PS 22:5_22:6

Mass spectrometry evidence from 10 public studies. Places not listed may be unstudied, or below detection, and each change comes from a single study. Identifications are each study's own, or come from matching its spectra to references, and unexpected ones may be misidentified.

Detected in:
  brain (Mus musculus) — 2 studies
  ear skin (Mus musculus) — 2 studies
  basal ganglia (Mus musculus) — 2 studies
  cerebellum (Mus musculus) — 2 studies
  cerebral cortex (Mus musculus) — 2 studies
  hippocampus (Mus musculus) — 2 studies
  hypothalamus (Mus musculus) — 2 studies
  medulla (Mus musculus) — 2 studies
  midbrain (Mus musculus) — 2 studies
  olfactory bulb (Mus musculus) — 2 studies
  pons (Mus musculus) — 2 studies
  thalamus (Mus musculus) — 2 studies
  skeletal muscle (Danio rerio) — 1 study
  dorsolateral prefrontal cortex (Homo sapiens) — 1 study
  adrenal gland (Mus musculus) — 1 study
  eye (Mus musculus) — 1 study
  skeletal muscle (Mus musculus) — 1 study
  testis (Mus musculus) — 1 study
  retina (Mus musculus) — 1 study
  optic tectum (Xenopus laevis) — 1 study

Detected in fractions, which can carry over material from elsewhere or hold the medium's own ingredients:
  skeletal muscle, mitochondria (Mus musculus) — 1 study

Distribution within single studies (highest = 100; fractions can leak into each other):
  Mus musculus: cerebellum 100, medulla 73, midbrain 73, pons 69, down to basal ganglia 35

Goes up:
  Fads2 knockout vs wild type — brain of 8-10 week old male C57BL/6J mice — 3.1-fold (n=3)

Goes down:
  16 weeks vs 3 weeks old — cerebellum of male and female C57BL/6NCrl mice — 1.6-fold (n=16)
  16 weeks vs 3 weeks old — cerebral cortex of male and female C57BL/6NCrl mice — 2.3-fold (n=16)
  Spade vs wild type at 10 weeks — ear skin of mice at 10 weeks of age — 2.6-fold (n=3)
  Fads2 knockout vs wild type — testis of 8-10 week old male C57BL/6J mice — 5.1-fold (n=3)

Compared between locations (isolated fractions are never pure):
  cerebellum vs cerebral cortex, both 16 weeks old — Mus musculus — 1.6-fold higher (n=16)
  cerebellum vs cerebral cortex — brain regions of 92-week-old wild-type C57BL/6N mice — 1.5-fold higher (n=16)